**Dynein light chain (DYNLL2) in Equus caballus [A0A3Q2GTG5]**

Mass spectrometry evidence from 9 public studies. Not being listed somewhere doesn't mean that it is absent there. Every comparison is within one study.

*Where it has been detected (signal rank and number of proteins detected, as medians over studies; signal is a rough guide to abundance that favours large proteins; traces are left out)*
* endometrium  rank 180 of 2000 (1 study)
* sperm  rank 66 of 190 (2 studies, 56 to 77)
* deep digital flexor tendon  rank 640 of 3900 (1 study)
* left atrium  rank 570 of 3100 (3 studies, 320 to 920)
* common digital extensor tendon  rank 640 of 3800 (1 study)
* superficial digital flexor tendon  rank 750 of 4600 (1 study)
* left ventricle  rank 790 of 3600 (2 studies, 470 to 1100)
* right atrium  rank 860 of 3900 (2 studies, 530 to 1200)
* myofibroblasts  rank 910 of 3200 (1 study)
* right ventricle  rank 1100 of 4600 (1 study)
* articular cartilage  rank 1500 of 3000 (1 study)